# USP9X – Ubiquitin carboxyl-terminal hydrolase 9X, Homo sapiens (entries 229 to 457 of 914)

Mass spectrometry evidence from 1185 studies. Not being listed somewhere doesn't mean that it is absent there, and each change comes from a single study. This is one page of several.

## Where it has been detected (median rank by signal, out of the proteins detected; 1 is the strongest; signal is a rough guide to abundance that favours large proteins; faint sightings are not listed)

* RT-112 cells: rank 740 of 2600 (1 study)
* QBI-293 cells: rank 1200 of 7000 (1 study)
* trophoblast stem cells: rank 1100 of 5200 (2 studies, 470 to 1700)
* SW1710 cells: rank 750 of 2500 (1 study)
* Huh1 cells: rank 1100 of 5900 (2 studies, 260 to 2000)
* iPSC-derived cardiomyocytes: rank 1200 of 6000 (7 studies, 1100 to 2700)
* Flp-In T-REx 293 cells: rank 1400 of 8300 (1 study)
* IGROV1 cells: rank 1100 of 5200 (1 study)
* head and neck squamous cell carcinoma tumor: rank 1400 of 9200 (1 study)
* BJ fibroblasts: rank 750 of 2500 (1 study)
* OKF6/TERT1 cells: rank 970 of 4100 (1 study)
* SK-N-BE(2) cells (Homo sapiens with Human alphaherpesvirus 3): rank 1100 of 5600 (1 study)
* MIA PaCa-2 cells: rank 1200 of 6100 (8 studies, middle half 780 to 1800)
* Patu-T cells: rank 800 of 2800 (1 study)
* Ishikawa cells: rank 1100 of 5400 (2 studies, 960 to 1300)
* KG-1a cells: rank 1200 of 6000 (1 study)
* SK-OV-3 cells: rank 1100 of 4800 (3 studies, 670 to 1500)
* T2 cells: rank 1000 of 4700 (1 study)
* pancreatic islets: rank 1200 of 5800 (2 studies, 660 to 1700)
* esophagus: rank 1200 of 5900 (2 studies, 630 to 1700)
* HUVEC: rank 1200 of 6300 (6 studies, 470 to 2200)
* H226 cells: rank 860 of 3100 (1 study)
* SCaBER cells: rank 1100 of 5400 (1 study)
* breast: rank 1200 of 5900 (3 studies, 1100 to 2100)
* NCI-H292 cells: rank 700 of 2000 (1 study)
* brain: rank 1000 of 4500 (4 studies, 740 to 2300)
* KCNR cells: rank 1500 of 8700 (1 study)
* NLF cells: rank 940 of 3600 (1 study)
* mammary xenograft tumor (Homo sapiens with Mus musculus): rank 1400 of 8300 (1 study)
* HEK293T cells (Homo sapiens with Human immunodeficiency virus 1): rank 470 of 880 (1 study)
* honeycomb cyst airway: rank 940 of 3500 (1 study)
* UT-7 cells: rank 1200 of 5900 (1 study)
* Mono-Mac-6 cells: rank 1200 of 6000 (1 study)
* HEK293T cells (Homo sapiens with Severe acute respiratory syndrome coronavirus 2): rank 1100 of 5200 (1 study)
* HUVEC-CS cells: rank 1200 of 5900 (1 study)
* HPNE cells: rank 1100 of 4900 (1 study)
* HEK293T cells: rank 1200 of 5400 (44 studies, middle half 710 to 1500)
* SW620 cells: rank 1300 of 6500 (5 studies, 810 to 1600)
* skin fibroblasts: rank 1000 of 4300 (8 studies, middle half 1000 to 2000)
* MM6 cells: rank 1200 of 5900 (1 study)
* OECM-1 cells: rank 1300 of 6700 (1 study)
* U-87 MG cells: rank 1200 of 5200 (4 studies, 230 to 2400)
* astrocytes (Homo sapiens with Human immunodeficiency virus 1 with Severe acute respiratory syndrome coronavirus 2): rank 1200 of 5600 (1 study)
* CD8+ CAR-T cells: rank 1300 of 6400 (1 study)
* limbal epithelial stem cells: rank 1000 of 4100 (1 study)
* A375R cells: rank 1200 of 5600 (1 study)
* ML-2 cells: rank 1200 of 5800 (1 study)
* iPSC-derived cortical neurons: rank 1200 of 5500 (2 studies, 180 to 2200)
* MDA-MB-231 cells: rank 1100 of 4700 (31 studies, middle half 560 to 1700)
* OPM-2 cells: rank 1500 of 8100 (1 study)
* Mast97 cells: rank 1500 of 8700 (1 study)
* MAST109 cells: rank 1500 of 8700 (1 study)
* SW480 cells: rank 1300 of 6500 (9 studies, middle half 1000 to 1900)
* MCF7-TR cells: rank 920 of 3100 (1 study)
* blood neutrophils: rank 1000 of 4000 (7 studies, 320 to 1800)
* myoblasts (Homo sapiens with Zika virus): rank 950 of 3300 (1 study)
* kidney tubules: rank 1200 of 5000 (1 study)
* thymus: rank 920 of 3100 (1 study)
* EOL-1 cells: rank 1300 of 5900 (1 study)
* RS4;11 cells: rank 1300 of 5800 (1 study)
* brain microvascular endothelial cells: rank 1200 of 4900 (5 studies, 1000 to 2700)
* cerebral cortex: rank 1200 of 5500 (5 studies, 610 to 1800)
* SH-SY5Y cells: rank 1400 of 7300 (14 studies, middle half 940 to 1900)
* KG-1 cells: rank 1300 of 6000 (1 study)
* HFF-1 cells (Homo sapiens with Human betaherpesvirus 5): rank 1200 of 5100 (1 study)
* HEK293A cells: rank 1100 of 4400 (1 study)
* patient-derived tumoroids: rank 1400 of 6600 (1 study)
* ERα-CALUX cells: rank 1200 of 4700 (1 study)
* HCA2 fibroblasts: rank 750 of 2000 (1 study)
* AsPC-1 cells: rank 1200 of 5300 (2 studies, 930 to 1600)
* U937 cells: rank 1200 of 5400 (6 studies, 250 to 1700)
* SW1463 cells: rank 1600 of 8600 (1 study)
* RCC4 cells: rank 1400 of 6300 (1 study)
* HBEC3-KT cells: rank 1200 of 4600 (1 study)
* induced regulatory T cells: rank 1000 of 3500 (1 study)
* myoblasts: rank 890 of 2700 (2 studies, 760 to 1000)
* skeletal muscle myotubes: rank 1000 of 3400 (2 studies, 350 to 1700)
* WaGa cells (Homo sapiens with Merkel cell polyomavirus): rank 1100 of 4200 (1 study)
* gastric cancer cell lines: rank 1500 of 7500 (1 study)
* iPSC-derived dopaminergic neurons: rank 1600 of 8800 (1 study)
* HEL92.1.7 cells: rank 1300 of 5800 (1 study)
* H460 cells: rank 1400 of 6500 (1 study)
* ME-1 cells: rank 1300 of 5800 (1 study)
* adipocytes: rank 1100 of 3700 (2 studies, 870 to 1300)
* iPSC-derived astrocytes: rank 1500 of 6800 (4 studies, 660 to 1900)
* OVSAHO cells: rank 1300 of 5000 (1 study)
* CD34+ hematopoietic stem/progenitor cells: rank 1500 of 7000 (1 study)
* ES-2 cells: rank 1200 of 4800 (1 study)
* induced neurons: rank 1400 of 5900 (5 studies, 500 to 1500)
* CD34+ bone marrow cells: rank 1100 of 4100 (1 study)
* giant cell tumor of bone cells: rank 1500 of 7000 (1 study)
* LNCaP cells: rank 1400 of 6100 (6 studies, 200 to 2600)
* bone marrow mesenchymal stromal cells: rank 1200 of 4800 (2 studies, 780 to 1700)
* skin mast cells: rank 970 of 2900 (1 study)
* endothelial colony forming cells: rank 1600 of 8300 (1 study)
* T24 cells: rank 1400 of 5700 (3 studies, 360 to 2200)
* MCF10A cells: rank 1400 of 6000 (8 studies, middle half 1100 to 1800)
* nasal epithelium ALI culture: rank 1200 of 4300 (1 study)
* granulosa cells: rank 1200 of 4000 (4 studies, 570 to 1700)
* BT-20 cells: rank 1400 of 6000 (2 studies, 380 to 2400)
* pancreatic duct-like organoids: rank 1300 of 5200 (2 studies, 970 to 1700)
* glomerulus: rank 950 of 2700 (2 studies, 890 to 1000)
* colorectal cancer organoids: rank 1400 of 6200 (3 studies, 620 to 1800)
* aortic smooth muscle cells: rank 1300 of 5300 (1 study)
* hepatocytes: rank 1100 of 3500 (7 studies, 880 to 2000)
* HL-60 cells: rank 1400 of 5700 (3 studies, 1200 to 1600)
* U2OS cells: rank 1500 of 6500 (14 studies, middle half 450 to 2100)
* N/TERT keratinocytes: rank 1300 of 4700 (1 study)
* A549 cells (Homo sapiens with Severe acute respiratory syndrome coronavirus 2): rank 1200 of 4100 (4 studies, 550 to 1700)
* gingival fibroblasts (Homo sapiens with Human alphaherpesvirus 1): rank 1300 of 5200 (1 study)
* nasal epithelium ALI culture (Homo sapiens with Severe acute respiratory syndrome coronavirus 2): rank 1200 of 4300 (1 study)
* lymphoma cell lines: rank 1800 of 9100 (1 study)
* Kasumi-1 cells: rank 1300 of 4500 (3 studies, 800 to 2000)
* CD4+ T cells: rank 1700 of 7700 (3 studies, 1100 to 3500)
* NCI-H838 cells: rank 1100 of 3100 (1 study)
* CaOV3 cells: rank 1400 of 5000 (1 study)
* esophageal epithelium: rank 950 of 2500 (1 study)
* peripheral blood leukemia cells: rank 1400 of 5600 (3 studies, 1300 to 1500)
* heart left ventricle: rank 1400 of 5500 (3 studies, 1300 to 1500)
* KM12C cells: rank 1600 of 6800 (1 study)
* regulatory T cells: rank 1100 of 3100 (1 study)
* A549-ACE2 cells (Homo sapiens with Severe acute respiratory syndrome-related coronavirus): rank 1400 of 5700 (1 study)
* podocytes: rank 990 of 2700 (2 studies, 960 to 1000)
* intermediate monocytes: rank 1200 of 4100 (1 study)
* primary hepatocytes: rank 1400 of 5400 (2 studies, 850 to 2000)
* pluripotent stem cells: rank 1500 of 5600 (1 study)
* HFE145 cells: rank 940 of 2400 (1 study)
* SIG-M5 cells: rank 1500 of 5800 (1 study)
* Huh7 cells (Homo sapiens with SARS coronavirus): rank 1600 of 6500 (1 study)
* PLB-985 cells: rank 1500 of 5900 (1 study)
* kidney cortex: rank 1300 of 4600 (2 studies, 560 to 2100)
* iPSC-derived cardioids: rank 1300 of 4600 (1 study)
* conventional CD4+ T cells: rank 1100 of 3000 (1 study)
* thoracic aorta: rank 1600 of 6800 (1 study)
* CD3+ T cells: rank 1100 of 3100 (1 study)
* cerebral organoids: rank 1600 of 6800 (5 studies, 370 to 4200)
* Burkitt lymphoma tumor: rank 1400 of 4900 (1 study)
* BxPC-3 cells: rank 1100 of 3300 (3 studies, 1100 to 1500)
* NIH:OVCAR-3 cells: rank 1400 of 4900 (1 study)
* KMS-34 cells: rank 1400 of 4700 (1 study)
* OCI-AML5 cells: rank 1500 of 5900 (1 study)
* bone marrow mesenchymal stem cells: rank 1500 of 5500 (2 studies, 1400 to 1600)
* B-ALL cells: rank 860 of 1800 (1 study)
* femoral artery: rank 1200 of 3600 (1 study)
* liver: rank 1400 of 4700 (20 studies, middle half 1100 to 2000)
* stem cell-derived cardiomyocyte aggregates: rank 1300 of 4000 (1 study)
* SW48 cells: rank 1200 of 3400 (1 study)
* Huh7 cells (Homo sapiens with MERS coronavirus): rank 1700 of 6900 (1 study)
* colon mucosa: rank 1200 of 3700 (4 studies, 1200 to 1400)
* monocyte-derived mature dendritic cells: rank 1300 of 3900 (1 study)
* adipose tissue mast cells: rank 1100 of 3000 (1 study)
* MKN45 cells: rank 1000 of 2400 (1 study)
* monocyte-derived macrophages: rank 1500 of 5000 (6 studies, 850 to 3500)
* KURAMOCHI cells: rank 1500 of 5100 (1 study)
* SNU-387 cells: rank 1600 of 6300 (2 studies, 1200 to 2100)
* pericytes: rank 1700 of 6500 (1 study)
* neuroepithelial stem cells: rank 1200 of 3200 (1 study)
* Calu-3 cells: rank 1800 of 7400 (2 studies, 1400 to 2200)
* H4 cells: rank 1500 of 5100 (1 study)
* cerebellum: rank 1300 of 3700 (5 studies, 880 to 2200)
* colorectal tumor: rank 1500 of 5100 (4 studies, 1100 to 1700)
* aortic endothelial cells: rank 1600 of 6100 (2 studies, 1100 to 2200)
* THP-1 macrophages: rank 1600 of 5500 (7 studies, 320 to 2500)
* hESC-derived organoids: rank 1800 of 7200 (1 study)
* sperm: rank 1500 of 5000 (5 studies, 240 to 3000)
* meningioma: rank 980 of 2100 (1 study)
* skin-derived mast cells: rank 1300 of 4100 (1 study)
* WPMY-1 cells: rank 1200 of 3100 (1 study)
* acute myeloid leukemia cells: rank 1400 of 4300 (1 study)
* pheochromocytoma cells: rank 1300 of 3600 (1 study)
* Caco-2 cells: rank 1500 of 4900 (6 studies, 220 to 1800)
* anterior lens capsule: rank 1600 of 5500 (1 study)
* VCaP cells: rank 1700 of 6300 (2 studies, 870 to 2500)
* liver endothelial cells: rank 1900 of 8400 (1 study)
* mature monocyte-derived dendritic cells (Homo sapiens with human herpesvirus 2): rank 1300 of 3800 (1 study)
* NCI-H1650 cells: rank 1200 of 3300 (1 study)
* K562 cells: rank 1700 of 6000 (22 studies, middle half 1100 to 2100)
* skin: rank 1300 of 3400 (9 studies, middle half 880 to 1600)
* Capan-2 cells: rank 1300 of 3700 (2 studies)
* PANC-1 cells: rank 1800 of 7200 (4 studies, 540 to 3400)
* Huh7 cells: rank 1800 of 7300 (10 studies, middle half 1400 to 2400)
* myotubes: rank 1300 of 3500 (2 studies, 640 to 1900)
* RPTEC/TERT1 cells: rank 1200 of 3300 (2 studies, 1200 to 1300)
* astrocytes: rank 1400 of 4000 (3 studies, 1100 to 1800)
* mature monocyte-derived dendritic cells: rank 1300 of 3800 (1 study)
* activated CD4+ T cells: rank 1300 of 3400 (1 study)
* osteosarcoma cells: rank 1800 of 7100 (1 study)
* 22Rv1 cells: rank 1600 of 5600 (6 studies, 750 to 2200)
* neutrophils: rank 1200 of 3100 (4 studies, 790 to 2100)
* myocardium: rank 1200 of 2800 (1 study)
* temporal cortex: rank 1500 of 4800 (2 studies, 1400 to 1600)
* cardiac endothelial cells: rank 2000 of 8400 (1 study)
* meninges: rank 1100 of 2400 (1 study)
* neural stem cell spheroids: rank 1100 of 2600 (1 study)
* monocytes (Homo sapiens with Zika virus): rank 1200 of 2800 (1 study)
* placental villi: rank 1200 of 3200 (1 study)
* iPSC-derived macrophages: rank 1500 of 4500 (4 studies, 1200 to 3200)
* neural stem cells: rank 2000 of 8400 (2 studies, 1200 to 2900)
* HT-29 cells: rank 1900 of 7100 (6 studies, 740 to 2500)
* WI-38 cells: rank 1100 of 2500 (1 study)
* UMRC-2 cells: rank 1100 of 2400 (1 study)
* KM12 cells: rank 1600 of 5500 (2 studies, 1500 to 1800)
* lung: rank 1500 of 4700 (7 studies, 610 to 2500)
* NB4 cells: rank 1600 of 4900 (2 studies, 1400 to 1700)
* Caco-2 cells (Homo sapiens with Severe acute respiratory syndrome coronavirus 2): rank 1600 of 5100 (4 studies, 480 to 3100)
* lung endothelial cells: rank 2000 of 8500 (1 study)
* HK-2 cells (Homo sapiens with Severe acute respiratory syndrome coronavirus 2): rank 1500 of 4300 (1 study)
* MelJuSo cells: rank 1600 of 5000 (2 studies, 1500 to 1600)
* colon submucosa/wall: rank 1200 of 3000 (1 study)
* substantia nigra: rank 1600 of 5000 (2 studies, 1500 to 1700)
* SK-MEL-147 cells: rank 2000 of 8000 (1 study)
* HCT116 cells: rank 1700 of 5700 (29 studies, middle half 1400 to 2400)
* placental villi (Homo sapiens with Zika virus): rank 1300 of 3200 (1 study)
* C3A cells: rank 1300 of 3400 (1 study)
* monocyte-derived mature dendritic cells (Homo sapiens with Human alphaherpesvirus 1): rank 1400 of 3900 (1 study)
* monocyte-derived mature dendritic cells (Homo sapiens with Human alphaherpesvirus 2): rank 1400 of 3900 (1 study)
* epithelium overlying fibroblastic foci: rank 1100 of 2500 (1 study)
* skull: rank 1600 of 5100 (1 study)
* low-density neutrophils: rank 1300 of 3200 (1 study)
* blood outgrowth endothelial cells: rank 2100 of 8300 (1 study)
* LP-1 cells: rank 2000 of 8100 (1 study)
* 92-1 cells: rank 1200 of 2900 (1 study)
* A375 cells: rank 1800 of 6000 (12 studies, middle half 1000 to 2100)
* dermal fibroblasts: rank 1700 of 5300 (8 studies, middle half 1200 to 2100)
* OE33 cells: rank 1500 of 4600 (2 studies, 1100 to 1900)
* pancreas: rank 1500 of 4500 (5 studies, 1300 to 2900)
* Ramos cells: rank 1700 of 5500 (4 studies, 1300 to 2100)
* H1299 cells: rank 2000 of 7500 (2 studies, 1900 to 2100)
* adrenal gland: rank 1800 of 6300 (3 studies, 1700 to 2100)